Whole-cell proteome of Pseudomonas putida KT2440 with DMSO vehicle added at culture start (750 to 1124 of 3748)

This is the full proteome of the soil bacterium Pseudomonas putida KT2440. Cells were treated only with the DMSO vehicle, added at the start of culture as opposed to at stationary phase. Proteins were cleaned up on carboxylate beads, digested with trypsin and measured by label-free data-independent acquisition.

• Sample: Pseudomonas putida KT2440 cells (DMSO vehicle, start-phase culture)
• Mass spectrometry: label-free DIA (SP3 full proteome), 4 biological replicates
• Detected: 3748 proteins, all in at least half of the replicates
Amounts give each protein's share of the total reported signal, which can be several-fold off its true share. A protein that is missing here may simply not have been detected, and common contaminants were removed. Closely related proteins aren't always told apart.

Rank	Gene	Name	Abundance (ppm)	Detected in
750	hslV	ATP-dependent protease subunit HslV	290	4/4
751	PP_3742	Glutathione S-transferase family protein	290	4/4
752	trpS	Tryptophan--tRNA ligase	290	4/4
753	cysA	Sulfate/thiosulfate import ATP-binding protein CysA	290	4/4
754	PP_3291	Metallo-beta-lactamase family protein	280	4/4
755	PP_0584	Methyl-accepting chemotaxis transducer	280	4/4
756	yjdM	Alkylphosphonate utilization protein	280	4/4
757	PP_5467	DUF945 family protein	280	4/4
758	tal	Transaldolase	280	4/4
759	phoQ	histidine kinase	280	4/4
760	PP_5292	Catabolite repression control protein	280	4/4
761	PP_3924	SCP2 domain-containing protein	280	4/4
762	phhB	Pterin-4-alpha-carbinolamine dehydratase	280	4/4
763	PP_2583	Acetyltransferase, GNAT family	280	4/4
764	gcvP2	Glycine dehydrogenase (decarboxylating) 2	280	4/4
765	sdhC	Succinate dehydrogenase cytochrome b556 subunit	280	4/4
766	paxB	Toxin secretion ATP-binding protein	280	4/4
767	PP_5319	Lipoprotein	280	4/4
768	guaD	Guanine deaminase	280	4/4
769	prpB	2-methylisocitrate lyase	280	4/4
770	fadD-I	Long-chain-fatty-acid/CoA ligase	280	4/4
771	PP_1235	Thioredoxin peroxidase	280	4/4
772	kguK	2-ketogluconokinase	280	4/4
773	tpiA	Triosephosphate isomerase	280	4/4
774	lysA-II	Diaminopimelate decarboxylase	280	4/4
775	kauB	4-guanidinobutyraldehyde dehydrogenase	280	4/4
776	eco	Ecotin	270	4/4
777	PP_2380	Transporter	270	4/4
778	putA	Bifunctional protein PutA	270	4/4
779	gcvP1	Glycine dehydrogenase (decarboxylating) 1	270	4/4
780	amgK	N-acetylmuramate/N-acetylglucosamine kinase	270	4/4
781	malQ	4-alpha-glucanotransferase	270	4/4
782	yfhM	Alpha-2-macroglobulin	270	4/4
783	PP_3019	Carbon-nitrogen hydrolase family protein	270	4/4
784	algB	Alginate biosynthesis transcriptional regulatory protein AlgB	270	4/4
785	PP_0925	Acyl-CoA dehydrogenase	270	4/4
786	PP_5055	Sulfurtransferase	270	4/4
787	pyrC'	Dihydroorotase-like protein	270	4/4
788	pyrE	Orotate phosphoribosyltransferase	270	4/4
789	pedE	Quinoprotein alcohol dehydrogenase PedE	270	4/4
790	PP_2138	DUF1653 domain-containing protein	270	4/4
791	PP_1826	Hydrolase, isochorismatase family	270	4/4
792	obg	GTPase Obg	270	4/4
793	cheZ	Protein phosphatase CheZ	270	4/4
794	mccB	Methylcrotonyl-CoA carboxylase biotin-containing subunit beta	270	4/4
795	PP_1209	Cold-shock protein	270	4/4
796	PP_1633	Quorum-sensing-regulated virulence factor	270	4/4
797	fpr-II	ferredoxin--NADP(+) reductase	270	4/4
798	glgB	1,4-alpha-glucan branching enzyme GlgB	270	4/4
799	yhiI	Translation-related protein	270	4/4
800	PP_4704	DUF748 domain-containing protein	270	4/4
801	PP_2320	L,D-transpeptidase catalytic domain-containing protein	260	4/4
802	ppk	Polyphosphate kinase	260	4/4
803	gor	Glutathione reductase	260	4/4
804	hldE	Bifunctional protein HldE	260	4/4
805	proA	Gamma-glutamyl phosphate reductase	260	4/4
806	ycgB	Type IV piliation protein	260	4/4
807	glmS	Glutamine--fructose-6-phosphate aminotransferase [isomerizing]	260	4/4
808	PP_2359	Type 1 pili subunit CsuA/B protein	260	4/4
809	pcm	Protein-L-isoaspartate O-methyltransferase	260	4/4
810	PP_0949	Nucleotide-binding protein PP_0949	260	4/4
811	rpe	Ribulose-phosphate 3-epimerase	260	4/4
812	purK	N5-carboxyaminoimidazole ribonucleotide synthase	260	4/4
813	ttgB	Probable efflux pump membrane transporter TtgB	260	4/4
814	spuI	Glutamylpolyamine synthetase	260	4/4
815	metG	Methionine--tRNA ligase	260	4/4
816	PP_3603	Transcriptional regulator, GntR family	260	4/4
817	panC	Pantothenate synthetase	260	4/4
818	metH	Methionine synthase	260	4/4
819	PP_5345	Acetyltransferase, GNAT family	260	4/4
820	PP_4198	OmpA family protein	250	4/4
821	PP_1423	Uncharacterized protein	250	4/4
822	murD	UDP-N-acetylmuramoylalanine--D-glutamate ligase	250	4/4
823	PP_2688	Circularly permuted type 2 ATP-grasp protein	250	4/4
824	nudF	ADP-ribose pyrophosphatase	250	4/4
825	metQ	Methionine ABC transporter, periplasmic binding protein	250	4/4
826	PP_1201	Bacterial virulence domain-containing protein	250	4/4
827	ptsP	phosphoenolpyruvate--protein phosphotransferase	250	4/4
828	PP_4616	YebG family protein	250	4/4
829	ppc	Phosphoenolpyruvate carboxylase	250	4/4
830	PP_1838	Sulfatase N-terminal domain-containing protein	250	4/4
831	dpkA	Delta 1-piperideine-2-carboxylate reductase	250	4/4
832	PP_2823	Methyl-accepting chemotaxis transducer	250	3/4
833	cspA-I	Major cold shock protein	250	4/4
834	PP_1322	Lipoprotein	250	4/4
835	PP_1842	Glutamine amidotransferase, class I	250	4/4
836	dxs	1-deoxy-D-xylulose-5-phosphate synthase	250	4/4
837	trpC	Indole-3-glycerol phosphate synthase	250	4/4
838	PP_2745	Universal stress protein family	250	4/4
839	relA	ATP:GTP 3'-pyrophosphotransferase	250	4/4
840	ligA	DNA ligase	250	4/4
841	parB	Probable chromosome-partitioning protein ParB	250	4/4
842	PP_0287	AsmA domain-containing protein	250	4/4
843	PP_5426	Uncharacterized protein	250	4/4
844	PP_0886	DUF541 domain-containing protein	240	4/4
845	PP_4342	Flagellar synthesis regulator, putative ATPase	240	4/4
846	PP_4959	Diguanylate cyclase	240	4/4
847	PP_1309	Z-ring associated protein G	240	4/4
848	PP_4115	NolW-like domain-containing protein	240	4/4
849	oxyR	Oxidative and nitrosative stress transcriptional dual regulator	240	4/4
850	treY	Maltooligosyl trehalose synthase	240	4/4
851	yghU	GSH-dependent disulfide bond oxidoreductase	240	4/4
852	phaC-II	Poly(3-hydroxyalkanoate) polymerase 2	240	4/4
853	syrB	Syringomycin biosynthesis enzyme 2	240	4/4
854	fabF	3-oxoacyl-[acyl-carrier-protein] synthase 2	240	4/4
855	msrP	Protein-methionine-sulfoxide reductase catalytic subunit MsrP	240	4/4
856	nspC	Carboxynorspermidine/carboxyspermidine decarboxylase	240	4/4
857	astB	N-succinylarginine dihydrolase	240	4/4
858	PP_1816	Alcohol dehydrogenase, zinc-containing	240	4/4
859	dppA-II	Dipeptide ABC transporter-periplasmic binding protein	240	4/4
860	PP_4961	Lipoprotein	240	4/4
861	PP_0582	Thiolase family protein	240	4/4
862	msbA	ATP-dependent lipid A-core flippase	240	4/4
863	PP_3100	Type VI secretion protein	240	4/4
864	PP_4855	Osmotically-inducible lipoprotein OsmE	240	4/4
865	ubiG	Ubiquinone biosynthesis O-methyltransferase	240	4/4
866	aldA	Aldehyde dehydrogenase	240	4/4
867	aroB	3-dehydroquinate synthase	240	4/4
868	cbpM	Chaperone modulatory protein CbpM	240	4/4
869	PP_5023	Amino acid ABC transporter, permease protein	240	4/4
870	lipA	Lipoyl synthase	240	4/4
871	PP_1780	Mannosyltransferase	240	4/4
872	PP_3761	histidine kinase	240	4/4
873	PP_5531	DUF1993 domain-containing protein	240	4/4
874	livF-II	High-affinity branched-chain amino acid transport ATP-binding protein	230	4/4
875	fabD	Malonyl CoA-acyl carrier protein transacylase	230	4/4
876	braF	High-affinity branched-chain amino acid transport ATP-binding protein BraF	230	4/4
877	PP_4259	Iron-sulfur cluster-binding protein	230	4/4
878	ypfJ	Zinc metalloprotease	230	4/4
879	ycgM	Isomerase/hydrolase	230	4/4
880	ureC	Urease subunit alpha	230	4/4
881	pyrB	Aspartate carbamoyltransferase catalytic subunit	230	4/4
882	epd	D-erythrose 4-phosphate dehydrogenase	230	4/4
883	PP_0228	serine O-acetyltransferase	230	4/4
884	cmpX	Small-conductance mechanosensitive channel	230	4/4
885	panB	3-methyl-2-oxobutanoate hydroxymethyltransferase	230	4/4
886	PP_4834	SPFH domain/Band 7 family protein	230	4/4
887	PP_3106	Gp5/Type VI secretion system Vgr protein OB-fold domain-containing protein	230	4/4
888	codA	Cytosine deaminase / isoguanine deaminase	230	4/4
889	sbp-II	Sulfate ABC transporter	230	4/4
890	PP_3693	Transcriptional regulator MvaT, P16 subunit	230	4/4
891	tolQ	Tol-Pal system protein TolQ	230	4/4
892	ldhA	D-lactate dehydrogenase	230	4/4
893	PP_0804	Protein secretion ABC efflux system, permease and ATP-binding protein	220	4/4
894	PP_4377	Flagellin FlaG	220	4/4
895	PP_2361	Chaperone protein	220	4/4
896	PP_4364	Anti-sigma F factor antagonist	220	4/4
897	moaB-I	Molybdenum cofactor biosynthesis protein B	220	4/4
898	pip	Proline iminopeptidase	220	4/4
899	PP_0820	GCN5-related N-acetyltransferase	220	4/4
900	PP_5724	Gamma-glutamylcyclotransferase AIG2-like domain-containing protein	220	4/4
901	psd	Phosphatidylserine decarboxylase proenzyme	220	4/4
902	PP_0370	Acyl-CoA dehydrogenase family protein	220	4/4
903	glnD	Bifunctional uridylyltransferase/uridylyl-removing enzyme	220	4/4
904	PP_1372	AAA+ ATPase domain-containing protein	220	4/4
905	msrA	Peptide methionine sulfoxide reductase MsrA	220	4/4
906	PP_3382	Gluconate 2-dehydrogenase cytochrome c subunit	220	4/4
907	ilvA-II	L-threonine dehydratase	220	4/4
908	PP_5576	Uncharacterized protein	220	4/4
909	PP_0599	Paraquat-inducible protein B	220	4/4
910	PP_1392	NAD-binding protein	220	4/4
911	glpK	Glycerol kinase	220	4/4
912	PP_0116	Lipoprotein	220	4/4
913	fliM	Flagellar motor switch protein FliM	220	4/4
914	trmA	tRNA/tmRNA (uracil-C(5))-methyltransferase	220	4/4
915	dapC	N-succinyl-L,L-diaminopimelate aminotransferase alternative	220	4/4
916	cbcV	Choline / betaine / carnitine ABC transporter-ATP binding subunit	220	4/4
917	PP_1347	Glutathione S-transferase family protein	220	4/4
918	PP_2442	UPF0502 protein PP_2442	220	4/4
919	pagL-I	Lipid A deacylase	220	4/4
920	rluD	Pseudouridine synthase	220	4/4
921	PP_3638	Acyl-CoA dehydrogenase	220	4/4
922	PP_5651	Uncharacterized protein	220	4/4
923	gdhA	Glutamate dehydrogenase	220	4/4
924	yhdX	Amino acid ABC transporter-permease subunit	220	4/4
925	PP_2308	Acyl-CoA thioesterase II	220	4/4
926	rpoZ	DNA-directed RNA polymerase subunit omega	220	4/4
927	frmA	Formaldehyde dehydrogenase, glutathione-dependent	220	4/4
928	hemF	Oxygen-dependent coproporphyrinogen-III oxidase	210	4/4
929	PP_1245	SH3b domain-containing protein	210	4/4
930	PP_4283	Transcriptional regulator, GntR family	210	4/4
931	moeB	Molybdopterin-synthase adenylyltransferase	210	4/4
932	PP_3622	Isoquinoline 1-oxidoreductase, beta subunit	210	4/4
933	parC	DNA topoisomerase 4 subunit A	210	4/4
934	PP_5389	Isoprenylcysteine carboxyl methyltransferase	210	4/4
935	yciK	Oxidoreductase	210	4/4
936	ribA	GTP cyclohydrolase-2	210	4/4
937	tsaE	tRNA threonylcarbamoyladenosine biosynthesis protein TsaE	210	4/4
938	PP_2331	Inactive transglutaminase fused to 7 transmembrane helices	210	4/4
939	PP_5099	DUF4426 domain-containing protein	210	4/4
940	fpvA	Outer membrane ferripyoverdine receptor FpvA, TonB-dependent	210	4/4
941	PP_4939	Glycosyltransferase family 2 protein	210	4/4
942	pntAA	Pyridine nucleotide transhydrogenase subunit alpha	210	4/4
943	queC	7-cyano-7-deazaguanine synthase	210	4/4
944	PP_1519	Lipoprotein	210	4/4
945	tsaC	Threonylcarbamoyl-AMP synthase	210	4/4
946	tas	NAD(P)-linked reductase	210	4/4
947	PP_4583	Peptidase	210	4/4
948	PP_3237	Universal stress protein family	210	4/4
949	rlmL	Ribosomal RNA large subunit methyltransferase K/L	210	4/4
950	PP_0772	Metallo-beta-lactamase family protein	210	4/4
951	lepB	Signal peptidase I	210	4/4
952	ispG	4-hydroxy-3-methylbut-2-en-1-yl diphosphate synthase (flavodoxin)	210	4/4
953	PP_5295	YicC family protein	210	4/4
954	def1	Peptide deformylase 1	210	4/4
955	PP_3290	Universal stress protein family	210	4/4
956	curA	NADPH-dependent curcumin/dihydrocurcumin reductase	210	4/4
957	PP_3126	Polysaccharide exported protein	210	4/4
958	ibpA	Small heat shock protein IbpA	210	4/4
959	livG	Branched chain amino acid transporter-ATP binding subunit	210	4/4
960	PP_4594	Cystathionine gamma-synthase	210	4/4
961	PP_0852	Transcriptional regulator, Cro/CI family	210	4/4
962	mrp	Iron-sulfur cluster carrier protein	210	4/4
963	glgE	Alpha-1,4-glucan:maltose-1-phosphate maltosyltransferase	210	4/4
964	PP_2462	Lipoprotein	210	4/4
965	PP_0188	Uroporphyrin-III C-methyltransferase	200	4/4
966	PP_4720	RNA binding protein	200	4/4
967	pyrD	Dihydroorotate dehydrogenase (quinone)	200	4/4
968	queA	S-adenosylmethionine:tRNA ribosyltransferase-isomerase	200	4/4
969	PP_0914	GGDEF domain protein	200	4/4
970	fadA	3-ketoacyl-CoA thiolase	200	4/4
971	rnd	Ribonuclease D	200	4/4
972	pcaC	4-carboxymuconolactone decarboxylase	200	4/4
973	PP_4931	FAD dependent oxidoreductase domain-containing protein	200	4/4
974	nadB	L-aspartate oxidase	200	4/4
975	PP_2942	Response regulator	200	4/4
976	PP_2007	p-47-related protein	200	4/4
977	pabA	Aminodeoxychorismate synthase / para-aminobenzoate synthase multi-enzyme complex	200	4/4
978	PP_3491	Enoly-coenzyme A hydratase/isomerase family protein	200	4/4
979	pepP	Proline aminopeptidase P II	200	4/4
980	cpsG	Phosphomannomutase	200	4/4
981	PP_2129	MOSC domain-containing protein	200	4/4
982	cycH	Cytochrome c-type biogenesis protein	200	4/4
983	sspA	Stringent starvation protein A	200	4/4
984	PP_2240	ABC efflux transporter, permease/ATP-binding protein	200	4/4
985	tesB	Acyl-CoA thioesterase II	200	4/4
986	rnt	Ribonuclease T	200	4/4
987	PP_3649	Transcriptional regulator, GntR family	200	4/4
988	ispB	Octaprenyl diphosphate synthase	200	4/4
989	PP_2355	Response regulator receiver protein	200	4/4
990	PP_1548	Co-chaperone DjlA N-terminal domain-containing protein	200	4/4
991	PP_4696	Nitrogen regulation protein NR(I)	200	4/4
992	visC	Oxidoreductase involved in anerobic synthesis of ubiquinone, FAD/NAD(P)-binding domain	200	4/4
993	tgt	Queuine tRNA-ribosyltransferase	200	4/4
994	PP_3134	Transferase	200	4/4
995	lldD	L-lactate dehydrogenase	200	4/4
996	PP_0347	Serine/threonine protein kinase	200	4/4
997	rbfA	Ribosome-binding factor A	200	4/4
998	mcpA	Methyl-accepting chemotaxis protein McpA	200	4/4
999	PP_0019	Transcriptional regulator	200	4/4
1000	PP_1635	DNA-binding response regulator	200	4/4
1001	ribF	Riboflavin biosynthesis protein	190	4/4
1002	kdsB	3-deoxy-manno-octulosonate cytidylyltransferase	190	4/4
1003	yciI	Enzyme	190	4/4
1004	PP_2345	PepSY domain-containing protein	190	4/4
1005	ydcS	Polyamine ABC transporter, periplasmic polyamine-binding protein	190	4/4
1006	motA	Flagellar motor rotation protein	190	4/4
1007	PP_1518	DUF4197 domain-containing protein	190	4/4
1008	metW	Methionine biosynthesis protein MetW	190	4/4
1009	PP_2424	RNA 2',3'-cyclic phosphodiesterase	190	4/4
1010	corC	Heat shock protein, Co2+ and Mg2+ efflux protein	190	4/4
1011	uup	ATP-binding protein Uup	190	4/4
1012	era	GTPase Era	190	4/4
1013	gpx	Glutathione peroxidase	190	4/4
1014	PP_4030	Enoyl-CoA hydratase/isomerase family protein	190	4/4
1015	rpoN	RNA polymerase sigma-54 factor	190	4/4
1016	rpoS	RNA polymerase sigma factor RpoS	190	4/4
1017	spoT	guanosine-3',5'-bis(diphosphate) 3'-diphosphatase	190	4/4
1018	PP_5311	Signal transduction protein	190	4/4
1019	yhdZ	Amino acid ABC transporter-ATP-binding subunit	190	4/4
1020	acd	Short-chain acyl-CoA dehydrogenase	190	4/4
1021	PP_1418	Tricarboxylate transport protein TctC	190	4/4
1022	PP_2712	Uncharacterized protein	190	4/4
1023	clpV	Protein ClpV1	190	4/4
1024	PP_4937	Toluene tolerance protein	190	4/4
1025	ccmE	Cytochrome c-type biogenesis protein CcmE	190	4/4
1026	nadK	NAD kinase	190	4/4
1027	mnmA	tRNA-specific 2-thiouridylase MnmA	190	4/4
1028	rluB	Pseudouridine synthase	190	4/4
1029	PP_2932	Amidase family protein	190	4/4
1030	parE	DNA topoisomerase 4 subunit B	190	4/4
1031	mlaE	Intermembrane phospholipid transport system permease protein MlaE	190	4/4
1032	rimK	Probable alpha-L-glutamate ligase	190	4/4
1033	cysG	Siroheme synthase	190	4/4
1034	rbsB	Ribose ABC transporter, periplasmic ribose-binding subunit	190	4/4
1035	amaB	aldehyde dehydrogenase (NAD(+))	190	4/4
1036	PP_1756	DUF2059 domain-containing protein	190	4/4
1037	PP_2189	DUF883 domain-containing protein	180	4/4
1038	phr	Deoxyribodipyrimidine photolyase	180	4/4
1039	PP_1908	Peptidase	180	4/4
1040	PP_0550	NAD(P)-binding domain-containing protein	180	4/4
1041	PP_2165	Response regulator	180	4/4
1042	PP_1738	Serine/threonine protein kinase	180	4/4
1043	benD	1,6-dihydroxycyclohexa-2,4-diene-1-carboxylate dehydrogenase	180	4/4
1044	PP_4692	Aminotransferase	180	4/4
1045	PP_1689	Long-chain fatty acid transporter	180	4/4
1046	PP_1236	Glycine cleavage system transcriptional repressor	180	4/4
1047	yhfA	OsmC family protein	180	4/4
1048	PP_2572	Uncharacterized protein	180	4/4
1049	PP_1230	DUF945 domain-containing protein	180	4/4
1050	PP_0909	Imelysin-like domain-containing protein	180	4/4
1051	rnc	Ribonuclease 3	180	4/4
1052	bamD	Outer membrane protein assembly factor BamD	180	4/4
1053	aroH	Phospho-2-dehydro-3-deoxyheptonate aldolase	180	4/4
1054	ybeZ	PhoH-like protein domain-containing protein	180	4/4
1055	PP_4677	CDP-diacylglycerol--serine O-phosphatidyltransferase	180	4/4
1056	osmC	Stress-induced peroxiredoxin, lipoyl-dependent peroxidase	180	4/4
1057	hflX	GTPase HflX	180	4/4
1058	ydiJ	D-2-hydroxyglutarate dehydrogenase	180	4/4
1059	PP_1190	DUF1456 family protein	180	4/4
1060	PP_2213	Acyl-CoA synthetase	180	4/4
1061	zapE	Cell division protein ZapE	180	4/4
1062	PP_5431	Tryptophan synthase subunit beta	180	4/4
1063	trpD	Anthranilate phosphoribosyltransferase	180	4/4
1064	bglX	Periplasmic beta-D-glucoside glucohydrolase	180	4/4
1065	PP_2307	CHAD domain-containing protein	180	4/4
1066	metR-I	HTH-type transcriptional regulator MetR	180	4/4
1067	rbbA	Ribosome-associated ATPase	180	4/4
1068	pbpG	Periplasmic murein D-alanyl-D-alanine endopeptidase	180	4/4
1069	astA-II	Arginine N-succinyltransferase, subunit alpha	180	4/4
1070	quiA	Quinate dehydrogenase (Quinone)	180	4/4
1071	arcD-I	Arginine/ornithine antiporter	180	4/4
1072	nudC	NAD-capped RNA hydrolase NudC	180	4/4
1073	ureG	Urease accessory protein UreG	180	4/4
1074	mccA	Methylcrotonyl-CoA carboxylase biotin-containing subunit alpha	180	4/4
1075	PP_0181	TIGR02647 family protein	180	4/4
1076	hisI	Phosphoribosyl-AMP cyclohydrolase	180	4/4
1077	pcaB	3-carboxy-cis,cis-muconate cycloisomerase	180	4/4
1078	PP_5173	RND efflux transporter	180	4/4
1079	iscX	Donor of Fe2+ and regulator of cysteine desulfurase activity	180	4/4
1080	xdhB	Xanthine dehydrogenase subunit XdhB	170	4/4
1081	PP_5353	Tim44-like domain-containing protein	170	4/4
1082	thyA	Thymidylate synthase	170	4/4
1083	engB	Probable GTP-binding protein EngB	170	4/4
1084	ubiH	2-octaprenyl-6-methoxyphenyl hydroxylase	170	4/4
1085	benC	Benzoate 1,2-dioxygenase electron transfer component	170	4/4
1086	PP_4539	Transcriptional regulator, LysR family	170	4/4
1087	lpdV	Dihydrolipoyl dehydrogenase	170	4/4
1088	PP_3414	Methyl-accepting chemotaxis transducer/sensory box protein	170	4/4
1089	thiD	Phosphomethylpyrimidine kinase	170	4/4
1090	dnaA	Chromosomal replication initiator protein DnaA	170	4/4
1091	PP_0166	Membrane fusion protein (MFP) family protein	170	4/4
1092	stcD	N-methylproline demethylase	170	4/4
1093	dctD-II	C4-dicarboxylate transport transcriptional regulatory protein	170	4/4
1094	PP_1488	Methyl-accepting chemotaxis transducer	170	4/4
1095	cheR2	Chemotaxis protein methyltransferase Cher2	170	4/4
1096	PP_5587	DUF560 domain-containing protein	170	4/4
1097	PP_3108	Rhs-related protein	170	4/4
1098	yfcH	Conserved protein with NAD(P)-binding Rossmann-fold domain	170	4/4
1099	PP_0581	3-oxoacyl-(Acyl-carrier-protein) reductase	170	4/4
1100	trkA	Trk system potassium uptake protein TrkA	170	4/4
1101	xthA	Exodeoxyribonuclease III / apurinic/apyrimidinic endodeoxyribonuclease VI	170	4/4
1102	cysM	Cysteine synthase	170	4/4
1103	PP_0120	High-affinity zinc uptake system protein ZnuA	170	4/4
1104	kdsD	Arabinose 5-phosphate isomerase	170	4/4
1105	ttcA	tRNA-cytidine(32) 2-sulfurtransferase	170	4/4
1106	truB	tRNA pseudouridine synthase B	170	4/4
1107	ndh	NADH dehydrogenase	170	4/4
1108	PP_3140	Glycosyl transferase, group 2 family protein	170	4/4
1109	PP_3139	Glycosyl transferase, group 1 family protein	170	4/4
1110	ccoN-II	cytochrome-c oxidase	170	4/4
1111	ptxS	HTH-type transcriptional regulator PtxS	170	4/4
1112	PP_3547	NAD(P)-binding oxidoreductase with NAD(P)-binding Rossmann-fold domain	170	4/4
1113	ccoN-I	cytochrome-c oxidase	170	4/4
1114	PP_5331	Long-chain acyl-CoA thioester hydrolase	170	4/4
1115	aroQ1	3-dehydroquinate dehydratase 1	170	4/4
1116	benA	Benzoate 1,2-dioxygenase subunit alpha	170	4/4
1117	PP_5641	Uncharacterized protein	170	4/4
1118	kdsC	3-deoxy-D-manno-octulosonate 8-phosphate phosphatase KdsC	170	4/4
1119	PP_1971	DUF1285 domain-containing protein	170	4/4
1120	PP_2310	Methyl-accepting chemotaxis transducer	170	4/4
1121	PP_4819	Zinc finger/thioredoxin putative domain-containing protein	170	4/4
1122	dppD	Dipeptide ABC transporter-putative ATP binding subunit	170	4/4
1123	PP_3636	Sulfonate ABC transporter, periplasmic sulfonate-binding protein	170	4/4
1124	ftsY	Signal recognition particle receptor FtsY	170	4/4